**Cavia porcellus Uncharacterized protein (PITPNA) [A0A286XRZ5]**

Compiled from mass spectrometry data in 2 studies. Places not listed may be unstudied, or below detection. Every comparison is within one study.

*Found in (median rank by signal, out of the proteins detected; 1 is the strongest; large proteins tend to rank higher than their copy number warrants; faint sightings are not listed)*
- sclera — rank 380 of 6100 (1 study)
- retina — rank 410 of 6600 (1 study)
- choroid — rank 430 of 6700 (1 study)
- cochlea — rank 700 of 1300 (1 study)